# Mindy1 Ubiquitin carboxyl-terminal hydrolase MINDY-1 in Rattus norvegicus [Q5BJQ2]

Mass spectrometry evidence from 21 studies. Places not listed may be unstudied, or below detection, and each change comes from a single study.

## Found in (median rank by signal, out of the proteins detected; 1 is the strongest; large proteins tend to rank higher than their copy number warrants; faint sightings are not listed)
* lateral septum [no. 2300 of 3800 (1 study)]
* liver [no. 2700 of 5200 (2 studies, 1700 to 3700)]
* bone marrow mesenchymal stromal cells [no. 3300 of 7300 (1 study)]
* submandibular gland [no. 2600 of 4700 (1 study)]
* heart left ventricle [no. 2500 of 3900 (1 study)]
* trigeminal ganglion [no. 3100 of 4800 (1 study)]
* NR8383 cells [no. 3500 of 6000 (1 study)]
* heart [no. 3800 of 6700 (1 study)]
* spinal cord [no. 3500 of 5500 (2 studies, 2700 to 4200)]
* INS-1E cells [no. 4800 of 10000 (1 study)]
* lung [no. 4200 of 7600 (2 studies, 3500 to 4900)]
* frontal cortex [no. 4000 of 6700 (1 study)]
* cultured neuronal cells [no. 4200 of 6300 (1 study)]
* hippocampus [no. 4900 of 8500 (2 studies, 4300 to 5500)]
* neurointermediate lobe of pituitary [no. 4800 of 7000 (1 study)]

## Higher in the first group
* Fbxw7 siRNA knockdown vs non-targeting control siRNA — rat primary oligodendrocyte precursor cells differentiated into oligodendrocytes in culture for 72 h after siRNA electroporation — 1.3-fold (n=5)

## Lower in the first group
* angiotumoroid (tumor cells plus microvascular fragments) vs tumor cell spheroid — angiotumoroids of primary rat breast tumor cells co-cultured with adipose-derived microvascular fragments in low-attachment culture vs spheroids of primary rat breast tumor cells grown in low-attachment culture — 1.9-fold (n=4)

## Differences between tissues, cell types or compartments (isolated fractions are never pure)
* membrane fraction vs total lysate — Rattus norvegicus INS-1E cells — 2.1-fold lower (n=3)
* nucleus vs total lysate — Rattus norvegicus INS-1E cells — 2.6-fold lower (n=3)